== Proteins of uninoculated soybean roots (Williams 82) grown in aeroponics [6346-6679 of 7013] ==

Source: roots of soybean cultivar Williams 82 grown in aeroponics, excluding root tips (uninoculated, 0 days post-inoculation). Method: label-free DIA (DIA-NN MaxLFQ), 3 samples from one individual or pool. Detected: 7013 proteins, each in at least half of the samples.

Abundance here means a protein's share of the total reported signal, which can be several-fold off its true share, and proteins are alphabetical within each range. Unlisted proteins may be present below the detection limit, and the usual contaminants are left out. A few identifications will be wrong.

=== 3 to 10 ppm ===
Gene or accession	Accession	Description
A0A0R0E751	A0A0R0E751	Lipoxygenase
A0A0R0EFC2	A0A0R0EFC2	ATP-dependent helicase ATRX
A0A0R0EHA2	A0A0R0EHA2	GCF C-terminal domain-containing protein
A0A0R0EMR2	A0A0R0EMR2	Kinesin-like protein
A0A0R0EUJ0	A0A0R0EUJ0	Exportin-T
A0A0R0F2Q8	A0A0R0F2Q8	protein-serine/threonine phosphatase
A0A0R0FE88	A0A0R0FE88	PI-PLC X domain-containing protein
A0A0R0FMN0	A0A0R0FMN0	CCR4-NOT transcription complex subunit 10
A0A0R0FRV1	A0A0R0FRV1	AAA+ ATPase domain-containing protein
A0A0R0FVR5	A0A0R0FVR5	PUM-HD domain-containing protein
A0A0R0FZH4	A0A0R0FZH4	C2H2-type domain-containing protein
A0A0R0FZN7	A0A0R0FZN7	C2 and GRAM domain-containing protein
A0A0R0GA73	A0A0R0GA73	SEC7 domain-containing protein
A0A0R0GAR9	A0A0R0GAR9	HTH myb-type domain-containing protein
A0A0R0GFB2	A0A0R0GFB2	Beta-glucosidase
A0A0R0GTA0	A0A0R0GTA0	Vesicle transport protein USE1
A0A0R0GTY4	A0A0R0GTY4	K Homology domain-containing protein
A0A0R0GXD3	A0A0R0GXD3	Protein kinase domain-containing protein
A0A0R0H462	A0A0R0H462	C3H1-type domain-containing protein
A0A0R0HA94	A0A0R0HA94	RING-type domain-containing protein
A0A0R0HCF0	A0A0R0HCF0	Cyclic nucleotide-binding domain-containing protein
A0A0R0HSC7	A0A0R0HSC7	Nuclear pore complex protein NUP1
A0A0R0I6Z8	A0A0R0I6Z8	ENT domain-containing protein
A0A0R0I902	A0A0R0I902	WPP domain-associated protein
A0A0R0IA43	A0A0R0IA43	Carboxypeptidase
A0A0R0IB32	A0A0R0IB32	PLATZ transcription factor family protein
A0A0R0IC55	A0A0R0IC55	2-phosphoglycerate kinase
A0A0R0IFL2	A0A0R0IFL2	Protein kinase domain-containing protein
A0A0R0IGW5	A0A0R0IGW5	Ribosome control protein 1 domain-containing protein
A0A0R0IH20	A0A0R0IH20	SET domain-containing protein
A0A0R0IKU4	A0A0R0IKU4	4a-hydroxytetrahydrobiopterin dehydratase
A0A0R0IS99	A0A0R0IS99	CG-1 domain-containing protein
A0A0R0IT00	A0A0R0IT00	RNA-binding protein
A0A0R0IZ11	A0A0R0IZ11	LsmAD domain-containing protein
A0A0R0J7I1	A0A0R0J7I1	SNARE-complex protein Syntaxin-18 N-terminal domain-containing protein
A0A0R0J8W7	A0A0R0J8W7	Tudor domain-containing protein
A0A0R0JBV9	A0A0R0JBV9	Homeobox-DDT domain protein RLT1
A0A0R0JCJ9	A0A0R0JCJ9	Uncharacterized protein
A0A0R0JJL1	A0A0R0JJL1	DUF4057 domain-containing protein
A0A0R0JMN5	A0A0R0JMN5	DUF668 domain-containing protein
A0A0R0JMS4	A0A0R0JMS4	Uncharacterized protein
A0A0R0JPT3	A0A0R0JPT3	CYTH domain-containing protein
A0A0R0K1Q3	A0A0R0K1Q3	BZIP domain-containing protein
A0A0R0K3B9	A0A0R0K3B9	Auxin response factor
A0A0R0KGF5	A0A0R0KGF5	HMA domain-containing protein
A0A0R0KQ21	A0A0R0KQ21	Chromatin-remodeling ATPase INO80
A0A0R0KR64	A0A0R0KR64	Protein kinase domain-containing protein
A0A0R0KUK9	A0A0R0KUK9	non-specific serine/threonine protein kinase
A0A0R0L3Z3	A0A0R0L3Z3	Protein kinase domain-containing protein
A0A0R0L5A8	A0A0R0L5A8	RING-type E3 ubiquitin transferase
A0A0R0L8Z2	A0A0R0L8Z2	Protein kinase domain-containing protein
A0A0R4J4R5	A0A0R4J4R5	Uncharacterized protein
A0A0R4J680	A0A0R4J680	BZIP transcription factor
A0A368UHP2	A0A368UHP2	Fungal lipase-like domain-containing protein
C3UZD4	C3UZD4	Phosphate transporter 2
C6SVX1	C6SVX1	Biogenesis of lysosome-related organelles complex 1 subunit 2
C6SXY9	C6SXY9	ADP-ribosylation factor
C6SZQ5	C6SZQ5	Histidine-containing phosphotransfer protein
C6TBQ1	C6TBQ1	NIF system FeS cluster assembly NifU C-terminal domain-containing protein
C6TID0	C6TID0	Phosphoglycerate mutase-like protein 4
C6TK73	C6TK73	alanine--glyoxylate transaminase
C6ZRQ0	C6ZRQ0	Kinase-like protein
C6ZRU9	C6ZRU9	Rust resistance protein
CRK3	K7K5K9	Cysteine-rich receptor-like protein kinase 10
CYP93A1	Q42798	3,9-dihydroxypterocarpan 6A-monooxygenase
FTRC	O49856	Ferredoxin-thioredoxin reductase catalytic chain, chloroplastic
GER16	C7S8D0	Germin-like protein
GLYMA_01G024600	A0A0R0L5K2	Cyanobacterial aminoacyl-tRNA synthetase CAAD domain-containing protein
GLYMA_01G038300	A0A0R0L652	Histone deacetylase interacting domain-containing protein
GLYMA_01G145300	I1J7Z4	Methyltransferase-like protein 5
GLYMA_01G173300	I1J8T9	glucose-6-phosphate 1-epimerase
GLYMA_02G111400	I1JE83	t-SNARE coiled-coil homology domain-containing protein
GLYMA_02G224300	I1JHA4	Thioesterase domain-containing protein
GLYMA_03G035900	K7KCN7	MACPF domain-containing protein
GLYMA_04G134800	A0A0R0K813	Mind bomb SH3 repeat domain-containing protein
GLYMA_05G033200	I1JZW2	Uncharacterized protein
GLYMA_05G058700	I1K0P5	MSP domain-containing protein
GLYMA_05G185300	A0A0R0K491	Spatacsin C-terminal domain-containing protein
GLYMA_06G060800	A0A0R4J3G6	protein-serine/threonine phosphatase
GLYMA_06G131700	I1KAV9	RRM domain-containing protein
GLYMA_06G192700	I1KCR8	HVA22-like protein
GLYMA_08G050900	I1KQG7	Protein kinase domain-containing protein
GLYMA_08G317700	K7LA50	Disease resistance protein RPM1
GLYMA_08G348000	I1KZ34	Hexosyltransferase
GLYMA_09G114600	K7LDA5	Uncharacterized protein
GLYMA_09G282800	I1L785	SET domain-containing protein
GLYMA_10G066500	I1L981	TRASH domain-containing protein
GLYMA_10G157700	I1LBF4	Uncharacterized protein
GLYMA_10G296200	K7LM73	BZIP transcription factor
GLYMA_11G229800	A0A0R4J4I9	Peptidyl-prolyl cis-trans isomerase
GLYMA_11G241300	I1LNJ6	Ras-related protein Rab11A
GLYMA_12G172100	I1LTH4	DRBM domain-containing protein
GLYMA_13G062700	K7LXH7	Starch synthase catalytic domain-containing protein
GLYMA_13G232900	K7M1E8	RNA helicase
GLYMA_13G259300	C6TJQ5	Splicing factor YJU2
GLYMA_13G266300	K7M247	non-specific serine/threonine protein kinase
GLYMA_14G214700	I1MBV9	Protein kinase domain-containing protein
GLYMA_15G108700	A0A0R0G8W1	Thioredoxin domain-containing protein
GLYMA_15G167500	A0A0R0G1Y0	Calcium-transporting ATPase
GLYMA_16G170500	A0A0R0FRM1	Uncharacterized protein
GLYMA_17G049800	I1MSB1	Germin-like protein
GLYMA_18G078000	K7MQJ2	NB-ARC domain-containing protein
GLYMA_18G143900	A0A0R0F8G4	Uncharacterized protein
GLYMA_18G198200	K7MTF6	non-specific serine/threonine protein kinase
GLYMA_19G009700	I1N5T2	peptidylprolyl isomerase
GLYMA_19G047400	A0A368UGD0	Serine aminopeptidase S33 domain-containing protein
GLYMA_19G165900	K7MYQ3	Nucleolar protein 10
GLYMA_20G054800	K7N1N5	USP domain-containing protein
GLYMA_20G214200	A0A0R0EQP6	Peroxidase
GLYMA_U005300	I1LSA1	Uncharacterized protein
GSTU51	Q9FQE2	Glutathione S-transferase
I1J4L9	I1J4L9	RNA helicase
I1J963	I1J963	Helicase C-terminal domain-containing protein
I1JAK5	I1JAK5	peptidylprolyl isomerase
I1JCY9	I1JCY9	Aminotransferase class I/classII domain-containing protein
I1JG59	I1JG59	J domain-containing protein
I1JRT6	I1JRT6	AT-hook motif nuclear-localized protein
I1JSC6	I1JSC6	Large ribosomal subunit protein uL3c
I1JUE0	I1JUE0	Cellulose synthase
I1K149	I1K149	Rubisco LSMT substrate-binding domain-containing protein
I1K1W8	I1K1W8	COP9 signalosome complex subunit 2
I1K3K8	I1K3K8	Mannosyl-oligosaccharide glucosidase
I1K3M7	I1K3M7	histidine kinase
I1K3W7	I1K3W7	O-fucosyltransferase family protein
I1K551	I1K551	Ferrochelatase
I1K5D8	I1K5D8	Uncharacterized protein
I1KCJ9	I1KCJ9	Protein farnesyltransferase subunit beta
I1KEM9	I1KEM9	Protein kinase domain-containing protein
I1KFC0	I1KFC0	O-fucosyltransferase family protein
I1KIE4	I1KIE4	Short-chain dehydrogenase/reductase
I1KMD2	I1KMD2	X8 domain-containing protein
I1KWC5	I1KWC5	Membrane-anchored ubiquitin-fold protein
I1KXH3	I1KXH3	Uncharacterized protein
I1KXI5	I1KXI5	NHL domain-containing protein
I1KXN8	I1KXN8	Dentin sialophosphoprotein-like
I1KYM5	I1KYM5	SAM-dependent MTase RsmB/NOP-type domain-containing protein
I1L5M0	I1L5M0	Fe2OG dioxygenase domain-containing protein
I1L8T1	I1L8T1	Phosphatidic acid phosphatase type 2/haloperoxidase domain-containing protein
I1LAN1	I1LAN1	Uncharacterized protein
I1LC89	I1LC89	Putative nitrate transporter NRT1-3
I1LF27	I1LF27	C2H2-type domain-containing protein
I1LIQ1	I1LIQ1	ER lumen protein retaining receptor
I1LN00	I1LN00	Uncharacterized protein
I1LR23	I1LR23	non-specific serine/threonine protein kinase
I1LRA0	I1LRA0	Rieske domain-containing protein
I1LTB2	I1LTB2	UPF3 domain-containing protein
I1LTU3	I1LTU3	Protein HIRA
I1LY70	I1LY70	VWFA domain-containing protein
I1M1D5	I1M1D5	Anaphase-promoting complex subunit 7
I1M3A7	I1M3A7	Plant intracellular Ras-group-related LRR protein 6
I1M581	I1M581	Myb-like domain-containing protein
I1M749	I1M749	Rho-GAP domain-containing protein
I1M8U0	I1M8U0	Small VCP/p97-interacting protein
I1MB39	I1MB39	ABC1 atypical kinase-like domain-containing protein
I1MTR7	I1MTR7	DUF4005 domain-containing protein
I1MWY2	I1MWY2	Mitochondrial glycoprotein
I1MY43	I1MY43	Vacuolar protein sorting-associated protein 35
I1N4J7	I1N4J7	Protein RIK
ITPK2	A7X665	Inositol-tetrakisphosphate 1-kinase 2
K7KQX3	K7KQX3	Protein kinase domain-containing protein
K7KTE8	K7KTE8	Tudor domain-containing protein
K7LK66	K7LK66	Uncharacterized protein
K7MQ70	K7MQ70	Rab3 GTPase-activating protein catalytic subunit
KAPP1	B4Y5J6	protein-serine/threonine phosphatase
LOC100305447	C6ZS00	Disease resistance protein/LRR protein-related protein
LOC100499646	C6ZRW9	non-specific serine/threonine protein kinase
LOC100500441	C6T1R7	Selenoprotein K
LOC100500634	C6T2B7	BolA-like protein
LOC100527170	K7LXS2	CCHC-type domain-containing protein
LOC100527283	C6T3V3	Glutathione peroxidase
LOC100527544	C6T4N0	Uncharacterized protein
LOC100527837	C6T5K6	CRAL-TRIO domain-containing protein
LOC100527908	I1NIB7	ADP-ribosylation factor-like protein 5
LOC100775183	K7MFE9	C2 NT-type domain-containing protein
LOC100775298	C6TFN5	GTP-binding nuclear protein
LOC100775496	I1M373	Large ribosomal subunit protein uL3m
LOC100775518	I1KKX7	non-specific serine/threonine protein kinase
LOC100777564	A0A0R0KH70	Fe2OG dioxygenase domain-containing protein
LOC100778298	K7MWX7	Calcineurin-like phosphoesterase domain-containing protein
LOC100778827	I1JJY2	GOLD domain-containing protein
LOC100778915	I1KMY0	Kinesin-like protein
LOC100779023	I1NBZ1	AB hydrolase-1 domain-containing protein
LOC100779103	I1MCM2	Btz domain-containing protein
LOC100779114	K7L9L9	RNase H type-1 domain-containing protein
LOC100779551	A0A0R0F3E9	Xaa-Pro aminopeptidase P
LOC100779712	I1NC70	Glabrous enhancer-binding protein-like DBD domain-containing protein
LOC100779926	I1LVC3	SUMO-activating enzyme subunit
LOC100780025	I1MTY2	START domain-containing protein
LOC100780104	I1K8T2	MATH domain-containing protein
LOC100780167	I1MGL7	ABC-type xenobiotic transporter
LOC100780327	I1M7C1	Steroid 5-alpha reductase C-terminal domain-containing protein
LOC100780658	A0A0R0K5W0	Myb-like domain-containing protein
LOC100780978	I1NBI0	FAM192A/Fyv6 N-terminal domain-containing protein
LOC100781074	I1KUU7	Beta-galactosidase
LOC100781720	I1LUL1	Bromo domain-containing protein
LOC100781849	K7LL10	Citrate transporter-like domain-containing protein
LOC100781939	A0A0R0JB68	FYVE-type domain-containing protein
LOC100782309	I1MAS2	Endoplasmic reticulum vesicle transporter C-terminal domain-containing protein
LOC100782425	I1LS96	Tr-type G domain-containing protein
LOC100782902	I1KZP9	60S ribosomal protein L3
LOC100783159	I1NF53	Dihydroorotate dehydrogenase (quinone), mitochondrial
LOC100783494	K7KHG3	tRNA-dihydrouridine(47) synthase
LOC100784428	I1M3U3	AB hydrolase-1 domain-containing protein
LOC100784509	I1JID1	PX domain-containing protein
LOC100784665	I1J5T5	EF-hand domain-containing protein
LOC100785300	A0A0R0JUI2	Methyltransferase type 11 domain-containing protein
LOC100785393	C6TKZ4	Steroid 5-alpha reductase C-terminal domain-containing protein
LOC100786134	A0A0R4J498	K Homology domain-containing protein
LOC100786385	I1KJB0	Phosphotransferase
LOC100786516	I1NE48	Protein FAR1-RELATED SEQUENCE
LOC100786623	K7LKH7	XS domain-containing protein
LOC100787497	I1J8Q7	FG-GAP repeat-containing protein
LOC100787720	I1JMN9	Lysine--tRNA ligase
LOC100788025	I1J8R3	Uncharacterized protein
LOC100788401	A0A0R0F600	RNA helicase
LOC100788673	I1M0C6	Clathrin light chain
LOC100788910	I1J7C7	RanBD1 domain-containing protein
LOC100790284	K7KSI5	NADH:flavin oxidoreductase/NADH oxidase N-terminal domain-containing protein
LOC100791158	K7KTI3	Receptor-like serine/threonine-protein kinase
LOC100791384	C6TKF4	Abscisic acid receptor PYR1
LOC100791520	K7M9X4	Glabrous enhancer-binding protein-like DBD domain-containing protein
LOC100791570	I1JDD3	RRM domain-containing protein
LOC100791662	K7N1X2	Carnosine N-methyltransferase
LOC100792458	K7KA61	Glycosyltransferase
LOC100792600	I1J967	Suppressor of white apricot N-terminal domain-containing protein
LOC100792620	I1JCQ0	Pyridine nucleotide-disulfide oxidoreductase domain-containing protein 2
LOC100792658	I1L8K7	Arf-GAP domain-containing protein
LOC100792778	I1KVG2	Signal recognition particle 54 kDa protein
LOC100792804	I1MRN6	Importin subunit alpha
LOC100792823	I1L9L1	RNA helicase
LOC100793000	I1LC62	EF-hand domain-containing protein
LOC100793128	I1L2U8	Uncharacterized protein
LOC100793335	I1MUA9	NAD(+) diphosphatase
LOC100793755	I1JY67	PCI domain-containing protein
LOC100793948	A0A0R0K2I1	CCD97-like C-terminal domain-containing protein
LOC100794137	I1KI92	Phospholipid/glycerol acyltransferase domain-containing protein
LOC100794780	I1LKU1	CCT-beta
LOC100795087	K7LGQ9	Non-specific serine/threonine protein kinase
LOC100795174	I1K8L9	Nuclear nucleic acid-binding protein C1D
LOC100795258	I1MVD1	Protein kinase domain-containing protein
LOC100795277	I1L910	Serine/threonine protein phosphatase 2A regulatory subunit
LOC100795492	I1LH53	Nuclear envelope integral membrane protein 1
LOC100795585	A0A0R0FN05	Gamma-tubulin complex component
LOC100795741	K7MA29	COP1-interacting protein 7
LOC100796369	I1JL56	Macrophage migration inhibitory factor homolog
LOC100796565	I1K1P1	W2 domain-containing protein
LOC100796816	K7L9D8	Kinesin motor domain-containing protein
LOC100796817	K7MI53	Cleavage and polyadenylation specificity factor subunit 2
LOC100796960	A0A0R0EBW6	RRM domain-containing protein
LOC100797258	C6TJF9	Ras-related protein RABA2a
LOC100797325	I1MCM4	RanBD1 domain-containing protein
LOC100797543	I1L1Q6	Subtilisin-like protease
LOC100797754	I1L7J3	Delta(3)-Delta(2)-enoyl-CoA isomerase
LOC100797758	I1MYJ6	Serine/threonine protein phosphatase 2A regulatory subunit
LOC100797768	K7MV48	Protein kinase domain-containing protein
LOC100797993	A0A0R0HEY5	Uncharacterized protein
LOC100798087	K7KBF1	BP28 C-terminal domain-containing protein
LOC100798286	I1N4I4	BAG domain-containing protein
LOC100798978	A0A0R0IJV1	Protein RETICULATA-RELATED 3, chloroplastic
LOC100799377	I1N761	Suppressor of forked domain-containing protein
LOC100799668	I1JHY5	TOG domain-containing protein
LOC100799669	I1JIU3	Protein DGS1, mitochondrial
LOC100800161	K7L6E6	RING-type E3 ubiquitin transferase
LOC100800733	I1JEV6	Alpha/beta hydrolase fold-3 domain-containing protein
LOC100800821	I1K540	MACPF domain-containing protein
LOC100800927	I1JGD6	Pre-mRNA processing factor 4 (PRP4)-like domain-containing protein
LOC100801089	I1L4T5	Enoyl reductase (ER) domain-containing protein
LOC100801565	I1KA12	Fibronectin type III-like domain-containing protein
LOC100801762	K7MAH3	ABC-type xenobiotic transporter
LOC100801850	I1LLV7	EngB-type G domain-containing protein
LOC100803631	I1JYK8	Protein kinase domain-containing protein
LOC100803721	K7MCT0	Guanine nucleotide exchange factor SPIKE 1
LOC100804923	I1KB20	Uncharacterized protein
LOC100805062	I1JTB6	Uncharacterized protein
LOC100805860	I1MNP0	aspartate kinase
LOC100805899	I1JD91	IST1-like protein
LOC100807296	I1JIP9	Protein FAR1-RELATED SEQUENCE
LOC100808057	I1JMD9	Threonine aspartase
LOC100808405	I1JRA4	F-actin-capping protein subunit alpha
LOC100808851	I1MIY5	Cytochrome P450 monooxygenase
LOC100809011	I1M616	Mediator of RNA polymerase II transcription subunit 8
LOC100809307	K7N054	GTD-binding domain-containing protein
LOC100809385	I1KNS5	dynamin GTPase
LOC100809457	I1N055	Translocation protein SEC62
LOC100809559	K7KW48	RNA helicase
LOC100809882	K7KMS0	Uncharacterized protein
LOC100810087	K7M2I5	cysteine dioxygenase
LOC100810763	I1K108	Methyltransferase
LOC100810833	I1MTT1	Zinc finger C2HC5-type domain-containing protein
LOC100810911	I1LH16	PPC domain-containing protein
LOC100810996	A0A0R0G4X2	Uncharacterized protein
LOC100811003	K7L593	Heat shock 70 kDa protein, mitochondrial
LOC100811306	I1K699	Long-chain-fatty-acid--CoA ligase
LOC100811587	K7K760	RNA-dependent RNA polymerase
LOC100811678	K7KP88	BAT2 N-terminal domain-containing protein
LOC100812160	I1LK32	RING-type E3 ubiquitin transferase
LOC100812316	I1JJW5	non-specific serine/threonine protein kinase
LOC100813077	I1LTR6	Protein TIC 100
LOC100813343	I1MNR1	eRF1 domain-containing protein
LOC100813344	I1KWV4	Alpha-glucosidase
LOC100813389	I1JJW7	SEC7 domain-containing protein
LOC100813518	K7LAX9	Large ribosomal subunit protein uL2 RNA-binding domain-containing protein
LOC100813734	K7K770	PWWP domain-containing protein
LOC100813819	I1K3B1	Transmembrane 9 superfamily member
LOC100814004	A0A0R0GW17	Beta-glucosidase
LOC100814206	I1M6E4	Transmembrane protein 245
LOC100814486	I1LI58	Phospholipase D
LOC100814999	K7K890	Phosphoinositide phosphatase SAC9
LOC100815508	I1L332	proline--tRNA ligase
LOC100816008	I1KYF6	Beta-(1,2)-xylosyltransferase
LOC100816271	I1LR48	Exoribonuclease phosphorolytic domain-containing protein
LOC100816312	I1KBK8	Methyltransferase PMT26
LOC100816390	A0A0R4J448	Fe2OG dioxygenase domain-containing protein
LOC100816915	I1L486	polynucleotide adenylyltransferase
LOC100818031	I1N5P1	UspA domain-containing protein
LOC100818149	I1MWJ3	Selenoprotein H
LOC100818493	Q84ZV2	BolA-like protein
LOC100818785	I1NED8	Nuclear pore complex protein NUP1
LOC100818868	C6TIX1	Peptidase A1 domain-containing protein
LOC100819423	I1LBD1	Ancestral coatomer element 1 Sec16/Sec31 domain-containing protein
LOC100819775	I1MVY6	Uncharacterized protein
LOC100819827	I1JUI1	Actin-related protein 6
LOC100819968	I1L8B7	Transcription factor
LOC102668250	I1MYT0	VQ domain-containing protein
LOC102669607	A0A0R0FXR9	Receptor-like serine/threonine-protein kinase
PHYA2	B4YB07	Phytochrome A-2
PNC1	B6ZJZ9	Peroxisomal adenine nucleotide carrier 1
rps4	M1FIS9	Ribosomal protein S4
SERK1	A0A0R0HX43	Protein kinase domain-containing protein
SYMRK-BETA	K7LF08	non-specific serine/threonine protein kinase
TIC214	Q2PMP0	Protein TIC 214
TIL	Q38JD2	Temperature-induced lipocalin
UGD1	Q96558	UDP-glucose 6-dehydrogenase 1
VSP25/VSPA	P10742	Stem 31 kDa glycoprotein